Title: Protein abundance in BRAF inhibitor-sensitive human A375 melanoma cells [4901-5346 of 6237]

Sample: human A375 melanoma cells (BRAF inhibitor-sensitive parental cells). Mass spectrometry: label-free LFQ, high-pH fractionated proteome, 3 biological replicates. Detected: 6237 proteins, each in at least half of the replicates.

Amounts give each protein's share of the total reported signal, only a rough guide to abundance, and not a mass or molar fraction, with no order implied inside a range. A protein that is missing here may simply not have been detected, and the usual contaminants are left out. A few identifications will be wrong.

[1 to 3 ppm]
gene name	name
ABCB6	ATP-binding cassette sub-family B member 6
ABHD6	Monoacylglycerol lipase ABHD6
ABL2	Tyrosine-protein kinase ABL2
ACAD8	Isobutyryl-CoA dehydrogenase, mitochondrial
ACP3	Prostatic acid phosphatase
ADAM9	Disintegrin and metalloproteinase domain-containing protein 9
ADARB1	Double-stranded RNA-specific editase 1
AGTRAP	Type-1 angiotensin II receptor-associated protein
AKAP11	A-kinase anchor protein 11
ALG5	Dolichyl-phosphate beta-glucosyltransferase
ALKBH3	Alpha-ketoglutarate-dependent dioxygenase alkB homolog 3
AMZ2	Archaemetzincin-2
ANKIB1	Ankyrin repeat and IBR domain-containing protein 1
ANKRD40	Ankyrin repeat domain-containing protein 40
ANKS1A	Ankyrin repeat and SAM domain-containing protein 1A
ANO6	Anoctamin-6
AP4B1	AP-4 complex subunit beta-1
AP4E1	AP-4 complex subunit epsilon-1
ARB2A	Cotranscriptional regulator ARB2A
ARHGAP26	Rho GTPase-activating protein 26
ARNT	Aryl hydrocarbon receptor nuclear translocator
ASL	Argininosuccinate lyase
ATF7	Cyclic AMP-dependent transcription factor ATF-7
ATG2A	Autophagy-related protein 2 homolog A
ATP11C	Phospholipid-transporting ATPase IG
ATRIP	ATR-interacting protein
ATRN	Attractin
ATXN7	Ataxin-7
B4GALT3	Beta-1,4-galactosyltransferase 3
BACC1	BPTF-associated chromatin complex component 1
BANP	Protein BANP
BAZ1A	Bromodomain adjacent to zinc finger domain protein 1A
BCL2L1	Bcl-2-like protein 1
BCL7B	B-cell CLL/lymphoma 7 protein family member B
BCL7C	B-cell CLL/lymphoma 7 protein family member C
BCL9	B-cell CLL/lymphoma 9 protein
BICD1	Protein bicaudal D homolog 1
BLOC1S2	Biogenesis of lysosome-related organelles complex 1 subunit 2
BNIP1	Vesicle transport protein SEC20
BORCS7	BLOC-1-related complex subunit 7
BPGM	Bisphosphoglycerate mutase
BRD7	Bromodomain-containing protein 7
BRIP1	Fanconi anemia group J protein
BTBD1	BTB/POZ domain-containing protein 1
BUB1	Mitotic checkpoint serine/threonine-protein kinase BUB1
C2orf69	Mitochondrial protein C2orf69
C3orf38	Uncharacterized protein C3orf38
CACTIN	Splicing factor Cactin
CACUL1	CDK2-associated and cullin domain-containing protein 1
CADM4	Cell adhesion molecule 4
CAPN5	Calpain-5
CBLL1	E3 ubiquitin-protein ligase Hakai
CCDC30	Coiled-coil domain containing 30
CCNDBP1	Cyclin-D1-binding protein 1
CCNL2	Cyclin-L2
CD320	CD320 antigen
CDC26	Anaphase-promoting complex subunit CDC26
CDC37L1	Hsp90 co-chaperone Cdc37-like 1
CDC42EP4	Cdc42 effector protein 4
CDC42SE2	CDC42 small effector protein 2
CDCA2	Cell division cycle-associated protein 2
CDK16	Cyclin-dependent kinase 16
CDK17	Cyclin-dependent kinase 17
CDK8/CDK19	Cyclin-dependent kinase 8
CDKAL1	Threonylcarbamoyladenosine tRNA methylthiotransferase
CDYL	Chromodomain Y-like protein
CENPK	Centromere protein K
CENPM	Centromere protein M
CENPX	Centromere protein X
CEP131	Centrosomal protein of 131 kDa
CEP135	Centrosomal protein of 135 kDa
CEP250	Centrosome-associated protein CEP250
CEP44	Centrosomal protein of 44 kDa
CETN3	Centrin-3
CFAP97	Cilia- and flagella-associated protein 97
CHCHD5	Coiled-coil-helix-coiled-coil-helix domain-containing protein 5
CHD2	Chromodomain-helicase-DNA-binding protein 2
CHKA	Choline kinase alpha
CHSY1	Chondroitin sulfate synthase 1
CINP	Cyclin-dependent kinase 2-interacting protein
CLASRP	CLK4-associating serine/arginine rich protein
CLK2	Dual specificity protein kinase CLK2
CLPTM1L	Lipid scramblase CLPTM1L
CLTCL1	Clathrin heavy chain 2
CMC1	COX assembly mitochondrial protein homolog
CNOT6L	CCR4-NOT transcription complex subunit 6-like
COA1	Cytochrome c oxidase assembly factor 1 homolog
COL5A1	Collagen alpha-1(V) chain
COL6A3	Collagen alpha-3(VI) chain
COMMD3	COMM domain-containing protein 3
COMMD6	COMM domain-containing protein 6
COPRS	Coordinator of PRMT5 and differentiation stimulator
COQ8B	Atypical kinase COQ8B, mitochondrial
COX19	Cytochrome c oxidase assembly protein COX19
COX7A2L	Cytochrome c oxidase subunit 7A2-like, mitochondrial
CPNE2	Copine-2
CRAT	Carnitine O-acetyltransferase
CROT	Peroxisomal carnitine O-octanoyltransferase
CTIF	CBP80/20-dependent translation initiation factor
CTNNAL1	Alpha-catulin
CWF19L2	CWF19-like protein 2
CYP51A1	Lanosterol 14-alpha demethylase
DAGLB	Diacylglycerol lipase-beta
DCAF6	DDB1- and CUL4-associated factor 6
DCAKD	Dephospho-CoA kinase domain-containing protein
DDA1	DET1- and DDB1-associated protein 1
DDHD1	Phospholipase DDHD1
DDHD2	Triacylglycerol hydrolase DDHD2
DENND4A	C-myc promoter-binding protein
DENND6A	Protein DENND6A
DERPC	Decreased expression in renal and prostate cancer protein
DESI1	Desumoylating isopeptidase 1
DGUOK	Deoxyguanosine kinase, mitochondrial
DHCR24	Delta(24)-sterol reductase
DHCR7	7-dehydrocholesterol reductase
DHRS3	Short-chain dehydrogenase/reductase 3
DHRS7B	Dehydrogenase/reductase SDR family member 7B
DIS3L	DIS3-like exonuclease 1
DMWD	Dystrophia myotonica WD repeat-containing protein
DNAH8	Dynein axonemal heavy chain 8
DNAJB12	DnaJ homolog subfamily B member 12
DNAJC15	DnaJ homolog subfamily C member 15
DPH7	Diphthine methyltransferase
DPP8	Dipeptidyl peptidase 8
DPYS	Dihydropyrimidinase
DROSHA	Ribonuclease 3
DSP	Desmoplakin
DST	Dystonin
DUSP14	Dual specificity protein phosphatase 14
DYRK1A	Dual specificity tyrosine-phosphorylation-regulated kinase 1A
EBP	3-beta-hydroxysteroid-Delta(8),Delta(7)-isomerase
EFCAB7	EF-hand calcium-binding domain-containing protein 7
ELF1	ETS-related transcription factor Elf-1
ELF2	ETS-related transcription factor Elf-2
ELOA	Elongin-A
EMC4	ER membrane protein complex subunit 4
ENC1	Ectoderm-neural cortex protein 1
ENSP00000355541_p.E2017G	
ENSP00000417401_p.T2170M	
EPN2	Epsin-2
ESS2	Splicing factor ESS-2 homolog
ETS1	Protein C-ets-1
EYA4	Protein phosphatase EYA4
FABP6	Gastrotropin
FAM107B	Protein FAM107B
FAM234A	Protein FAM234A
FAM3A	Protein FAM3A
FAR1	Fatty acyl-CoA reductase 1
FAS	Tumor necrosis factor receptor superfamily member 6
FBXO11	F-box only protein 11
FBXO38	F-box only protein 38
FBXO4	F-box only protein 4
FBXW9	F-box/WD repeat-containing protein 9
FCF1	rRNA-processing protein FCF1 homolog
FGD4	FYVE, RhoGEF and PH domain-containing protein 4
FHL3	Four and a half LIM domains protein 3
FTL	Ferritin light chain
GAN	Gigaxonin
GBP2	Guanylate-binding protein 2
GDAP1	Ganglioside-induced differentiation-associated protein 1
GGA2	ADP-ribosylation factor-binding protein GGA2
GGT7	Glutathione hydrolase 7
GMEB1	Glucocorticoid modulatory element-binding protein 1
GMPR2	GMP reductase 2
GNG10/DNAJC25	Guanine nucleotide-binding protein G(I)/G(S)/G(O) subunit gamma-10
GOLGA5	Golgin subfamily A member 5
GOLGA7	Golgin subfamily A member 7
GOLM2	Protein GOLM2
GPCPD1	Glycerophosphocholine phosphodiesterase GPCPD1
GPRC5A	Retinoic acid-induced protein 3
GPT2	Alanine aminotransferase 2
GPX4	Phospholipid hydroperoxide glutathione peroxidase GPX4
GTPBP6	Putative GTP-binding protein 6
GTSE1	G2 and S phase-expressed protein 1
HAUS3	HAUS augmin-like complex subunit 3
HDAC6	Protein deacetylase HDAC6
HDDC3	Guanosine-3',5'-bis(diphosphate) 3'-pyrophosphohydrolase MESH1
HIRA	Protein HIRA
HJURP	Holliday junction recognition protein
HMMR	Hyaluronan mediated motility receptor
HOXC4	Homeobox protein Hox-C4
HSD17B7	3-keto-steroid reductase/17-beta-hydroxysteroid dehydrogenase 7
IAH1	Isoamyl acetate-hydrolyzing esterase 1 homolog
IFT122	Intraflagellar transport protein 122 homolog
ILRUN	Protein ILRUN
INO80E	INO80 complex subunit E
IQSEC1	IQ motif and SEC7 domain-containing protein 1
IRF3	Interferon regulatory factor 3
ISCU	Iron-sulfur cluster assembly enzyme ISCU
JAK1	Tyrosine-protein kinase JAK1
KAT5	Histone acetyltransferase KAT5
KATNB1	Katanin p80 WD40 repeat-containing subunit B1
KBTBD2	Kelch repeat and BTB domain-containing protein 2
KCTD10	BTB/POZ domain-containing adapter for CUL3-mediated RhoA degradation protein 3
KDM4A	Lysine-specific demethylase 4A
KIF18B	Kinesin-like protein KIF18B
KIF1B	Kinesin-like protein KIF1B
KIRREL1	Kin of IRRE-like protein 1
KLHL26	Kelch-like protein 26
KLHL9	Kelch-like protein 9
KXD1	KxDL motif-containing protein 1
LARP1B	La-related protein 1B
LCLAT1	Lysocardiolipin acyltransferase 1
LEMD2	LEM domain-containing protein 2
LENG1	Leukocyte receptor cluster member 1
LETMD1	LETM1 domain-containing protein 1
LIN9	Protein lin-9 homolog
LMAN2L	VIP36-like protein
LOXL4	Lysyl oxidase homolog 4
MACIR	Macrophage immunometabolism regulator
MAP1A	Microtubule-associated protein 1A
MAP3K20	Mitogen-activated protein kinase kinase kinase 20
MAPK9	Mitogen-activated protein kinase 9
MARCHF5	E3 ubiquitin-protein ligase MARCHF5
MCU	Calcium uniporter protein, mitochondrial
MED22	Mediator of RNA polymerase II transcription subunit 22
MED26	Mediator of RNA polymerase II transcription subunit 26
MEX3C	RNA-binding E3 ubiquitin-protein ligase MEX3C
MFN1	Mitofusin-1
MGAT1	Alpha-1,3-mannosyl-glycoprotein 2-beta-N-acetylglucosaminyltransferase
MGRN1	E3 ubiquitin-protein ligase MGRN1
Mgu	Uroporphyrinogen-III synthase
MISP	Mitotic interactor and substrate of PLK1
MITD1	MIT domain-containing protein 1
MMP2	72 kDa type IV collagenase
MNT	Max-binding protein MNT
MOB4	MOB-like protein phocein
MPC2	Mitochondrial pyruvate carrier 2
MPP1	55 kDa erythrocyte membrane protein
MRM1	rRNA methyltransferase 1, mitochondrial
MRM3	rRNA methyltransferase 3, mitochondrial
MRPL30	Large ribosomal subunit protein uL30m
MRPL34	Large ribosomal subunit protein bL34m
MRPL54	Large ribosomal subunit protein mL54
MRPS11	Small ribosomal subunit protein uS11m
MRPS21	Small ribosomal subunit protein bS21m
MRPS28	Small ribosomal subunit protein bS1m
MT-ND5	NADH-ubiquinone oxidoreductase chain 5
MTERF3	Transcription termination factor 3, mitochondrial
MTMR14	Phosphatidylinositol-3,5-bisphosphate 3-phosphatase MTMR14
MYL6B	Myosin light chain 6B
N4BP2	NEDD4-binding protein 2
NAGA	Alpha-N-acetylgalactosaminidase
NDOR1	NADPH-dependent diflavin oxidoreductase 1
NDUFAF5	Arginine-hydroxylase NDUFAF5, mitochondrial
NECTIN2	Nectin-2
NEGR1	Neuronal growth regulator 1
NEK9	Serine/threonine-protein kinase Nek9
NEU1	Sialidase-1
NFKBIB	NF-kappa-B inhibitor beta
NHEJ1	Non-homologous end-joining factor 1
NISCH	Nischarin
NKIRAS1	NF-kappa-B inhibitor-interacting Ras-like protein 1
NLRX1	NLR family member X1
NME4	Nucleoside diphosphate kinase, mitochondrial
NPRL3	GATOR1 complex protein NPRL3
NRGN	Neurogranin
NSD3	Histone-lysine N-methyltransferase NSD3
NUSAP1	Nucleolar and spindle-associated protein 1
OARD1	ADP-ribose glycohydrolase OARD1
OCC1	Overexpressed in colon carcinoma 1 protein
ORMDL1	ORM1-like protein 1
OSGEPL1	tRNA N6-adenosine threonylcarbamoyltransferase, mitochondrial
OTUB2	Ubiquitin thioesterase OTUB2
OTUD3	OTU domain-containing protein 3
OXR1	Oxidation resistance protein 1
OXSM	3-oxoacyl-[acyl-carrier-protein] synthase, mitochondrial
PAAT	ATPase PAAT
PAN2	PAN2-PAN3 deadenylation complex catalytic subunit PAN2
PAPOLG	Poly(A) polymerase gamma
PARP12	Protein mono-ADP-ribosyltransferase PARP12
PAXIP1	PAX-interacting protein 1
PDCD2L	Programmed cell death protein 2-like
PFKFB2	6-phosphofructo-2-kinase/fructose-2,6-bisphosphatase 2
PFKFB3	6-phosphofructo-2-kinase/fructose-2,6-bisphosphatase 3
PHC3	Polyhomeotic-like protein 3
PHF19	PHD finger protein 19
PIK3CA	Phosphatidylinositol 4,5-bisphosphate 3-kinase catalytic subunit alpha isoform
PIK3R1	Phosphatidylinositol 3-kinase regulatory subunit alpha
PIP4K2A	Phosphatidylinositol 5-phosphate 4-kinase type-2 alpha
PISD	Phosphatidylserine decarboxylase proenzyme, mitochondrial
PLA2G4A	Cytosolic phospholipase A2
PLAT	Tissue-type plasminogen activator
PLEKHA1	Pleckstrin homology domain-containing family A member 1
PLEKHF2	Pleckstrin homology domain-containing family F member 2
POLG2	DNA polymerase subunit gamma-2
POLR2D	DNA-directed RNA polymerase II subunit RPB4
PPIG	Peptidyl-prolyl cis-trans isomerase G
PPM1B	Protein phosphatase 1B
PPP1R12C	Protein phosphatase 1 regulatory subunit 12C
PPP1R3D	Protein phosphatase 1 regulatory subunit 3D
PREB	Guanine nucleotide-exchange factor SEC12
PRIMPOL	DNA-directed primase/polymerase protein
PRKAR2B	cAMP-dependent protein kinase type II-beta regulatory subunit
PRKRIP1	PRKR-interacting protein 1
PRMT6	Protein arginine N-methyltransferase 6
PRORP	Mitochondrial ribonuclease P catalytic subunit
PRPF18	Pre-mRNA-splicing factor 18
PRUNE1	Exopolyphosphatase PRUNE1
PTPRA	Receptor-type tyrosine-protein phosphatase alpha
PTS	6-pyruvoyl tetrahydrobiopterin synthase
QNG1	Queuosine 5'-phosphate N-glycosylase/hydrolase
QSOX1	Sulfhydryl oxidase 1
RAB11FIP5	Rab11 family-interacting protein 5
RAB23	Ras-related protein Rab-23
RAB27B	Ras-related protein Rab-27B
RABAC1	Prenylated Rab acceptor protein 1
RABGAP1L	Rab GTPase-activating protein 1-like
RABL2B/RABL2A	Rab-like protein 2B
RAD51AP1	RAD51-associated protein 1
RAD54B	DNA repair and recombination protein RAD54B
RALGAPA1	Ral GTPase-activating protein subunit alpha-1
RBCK1	RanBP-type and C3HC4-type zinc finger-containing protein 1
RBM23	Probable RNA-binding protein 23
RBM38/RBM24	RNA-binding protein 38
RBMS3	RNA-binding motif, single-stranded-interacting protein 3
RECQL5	ATP-dependent DNA helicase Q5
REL	Proto-oncogene c-Rel
RELL1	RELT-like protein 1
REPIN1	DNA-binding protein REPIN1
RETREG3	Reticulophagy regulator 3
RFC1	Replication factor C subunit 1
RFT1	Man(5)GlcNAc(2)-PP-dolichol translocation protein RFT1
RFWD3	E3 ubiquitin-protein ligase RFWD3
RHOT1	Mitochondrial Rho GTPase 1
RMI2	RecQ-mediated genome instability protein 2
RNASEH1	Ribonuclease H1
RNF113A	E3 ubiquitin-protein ligase RNF113A
RNF138	E3 ubiquitin-protein ligase RNF138
RNF220	E3 ubiquitin-protein ligase RNF220
RNPC3	RNA-binding region-containing protein 3
RPS6KA4	Ribosomal protein S6 kinase alpha-4
RPS6KA5	Ribosomal protein S6 kinase alpha-5
RPUSD3	Mitochondrial mRNA pseudouridine synthase RPUSD3
RRM2B	Ribonucleoside-diphosphate reductase subunit M2 B
RTN4IP1	NAD(P)H oxidoreductase RTN4IP1, mitochondrial
RUNX3	Runt-related transcription factor 3
SAC3D1	SAC3 domain-containing protein 1
SAGE1	Sarcoma antigen 1
SASS6	Spindle assembly abnormal protein 6 homolog
SBF1	Myotubularin-related protein 5
SCRN3	Secernin-3
SDSL	Serine dehydratase-like
SELENOK	Selenoprotein K
SELENOT	Thioredoxin reductase-like selenoprotein T
SEPSECS	O-phosphoseryl-tRNA(Sec) selenium transferase
SEPTIN9	Septin-9
SETD1A	Histone-lysine N-methyltransferase SETD1A
SFR1	Swi5-dependent recombination DNA repair protein 1 homolog
SH2B3	SH2B adapter protein 3
SH3BP4	SH3 domain-binding protein 4
SHARPIN	Sharpin
SHKBP1	SH3KBP1-binding protein 1
SIGMAR1	Sigma non-opioid intracellular receptor 1
SIL1	Nucleotide exchange factor SIL1
SINHCAF	SIN3-HDAC complex-associated factor
SIRT5	NAD-dependent protein deacylase sirtuin-5, mitochondrial
SLC30A5	Proton-coupled zinc antiporter SLC30A5
SLC39A10	Zinc transporter ZIP10
SLC5A6	Sodium-dependent multivitamin transporter
SMARCAL1	SWI/SNF-related matrix-associated actin-dependent regulator of chromatin subfamily A-like protein 1
SMPD4	Sphingomyelin phosphodiesterase 4
SMPDL3A	Cyclic GMP-AMP phosphodiesterase SMPDL3A
SMURF2	E3 ubiquitin-protein ligase SMURF2
SNX30	Sorting nexin-30
SNX33	Sorting nexin-33
SP110	Sp110 nuclear body protein
SPAST	Spastin
SPECC1	Cytospin-B
SPIN1	Spindlin-1
SRGAP1	SLIT-ROBO Rho GTPase-activating protein 1
STAT5A	Signal transducer and activator of transcription 5A
STK38L	Serine/threonine-protein kinase 38-like
STRC/STRCP1	Stereocilin
STX16	Syntaxin-16
STX17	Syntaxin-17
STX8	Syntaxin-8
STXBP4	Syntaxin-binding protein 4
SULF2	Extracellular sulfatase Sulf-2
SULT1A3/SULT1A4	Sulfotransferase 1A3
SUPT20H	Transcription factor SPT20 homolog
SURF1	Surfeit locus protein 1
SUV39H1	Histone-lysine N-methyltransferase SUV39H1
SYTL5	Synaptotagmin-like protein 5
TAF6L	TAF6-like RNA polymerase II p300/CBP-associated factor-associated factor 65 kDa subunit 6L
TAP2	Antigen peptide transporter 2
TBX3	T-box transcription factor TBX3
TCEAL4	Transcription elongation factor A protein-like 4
TEX30	Testis-expressed protein 30
TFE3	Transcription factor E3
TGFB1I1	Transforming growth factor beta-1-induced transcript 1 protein
TIMM29	Mitochondrial import inner membrane translocase subunit Tim29
TM7SF3	Transmembrane 7 superfamily member 3
TMBIM6	Bax inhibitor 1
TMEM106B	Transmembrane protein 106B
TMEM11	Transmembrane protein 11, mitochondrial
TMEM223	Transmembrane protein 223
TMEM230	Transmembrane protein 230
TNFRSF10B	Tumor necrosis factor receptor superfamily member 10B
TOP3B	DNA topoisomerase 3-beta-1
TPRG1L	Tumor protein p63-regulated gene 1-like protein
TRAF6	TNF receptor-associated factor 6
TRIM11	E3 ubiquitin-protein ligase TRIM11
TRIM26	Tripartite motif-containing protein 26
TRMT10A	tRNA methyltransferase 10 homolog A
TTC38	Tetratricopeptide repeat protein 38
TTF1	Transcription termination factor 1
TULP3	Tubby-related protein 3
TUSC1	Tumor suppressor candidate gene 1 protein
TYW5	tRNA wybutosine-synthesizing protein 5
UAP1L1	UDP-N-acetylhexosamine pyrophosphorylase-like protein 1
UBE2F	NEDD8-conjugating enzyme UBE2F
UBIAD1	UbiA prenyltransferase domain-containing protein 1
UBN1	Ubinuclein-1
UGCG	Ceramide glucosyltransferase
UGT8	2-hydroxyacylsphingosine 1-beta-galactosyltransferase
UQCC2	Ubiquinol-cytochrome c reductase complex assembly factor 2
USF1	Upstream stimulatory factor 1
USP28	Ubiquitin carboxyl-terminal hydrolase 28
USP33	Ubiquitin carboxyl-terminal hydrolase 33
UTP23	rRNA-processing protein UTP23 homolog
UVSSA	UV-stimulated scaffold protein A
VAMP2	Vesicle-associated membrane protein 2
VNN2	Pantetheine hydrolase VNN2
VRK2	Serine/threonine-protein kinase VRK2
WDR37	WD repeat-containing protein 37
WDR41	WD repeat-containing protein 41
WDR76	WD repeat-containing protein 76
WDR81	WD repeat-containing protein 81
WIPF2	WAS/WASL-interacting protein family member 2
YAE1	Protein YAE1 homolog
YEATS2	YEATS domain-containing protein 2
ZBTB1	Zinc finger and BTB domain-containing protein 1
ZCCHC17	Zinc finger CCHC domain-containing protein 17
ZCCHC9	Zinc finger CCHC domain-containing protein 9
ZCRB1	Zinc finger CCHC-type and RNA-binding motif-containing protein 1
ZDHHC20	Palmitoyltransferase ZDHHC20
ZFC3H1	Zinc finger C3H1 domain-containing protein
ZFP36L1	mRNA decay activator protein ZFP36L1
ZFPL1	Zinc finger protein-like 1
ZKSCAN1	Zinc finger protein with KRAB and SCAN domains 1
ZNF143	Zinc finger protein 143
ZNF280C	Zinc finger protein 280C
ZNF668	Zinc finger protein 668
ZNHIT3	Zinc finger HIT domain-containing protein 3
ZSWIM8	Zinc finger SWIM domain-containing protein 8